Title: Uncharacterized protein (PF3D7_1473500), Plasmodium falciparum [Q8IKA2]

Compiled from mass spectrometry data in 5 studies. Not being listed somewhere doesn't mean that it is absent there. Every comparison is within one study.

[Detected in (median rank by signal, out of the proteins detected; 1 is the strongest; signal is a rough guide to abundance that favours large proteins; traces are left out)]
  stage V gametocytes: no. 1100 of 2300 (1 study)
  cultured cells: no. 1500 of 3800 (2 studies, 1100 to 1900)
  asexual blood stage (Plasmodium falciparum with Homo sapiens): no. 2100 of 5900 (1 study)
  cultured cells (Plasmodium falciparum with Homo sapiens): no. 1700 of 2600 (1 study)
  gametocytes: no. 2700 of 4300 (1 study)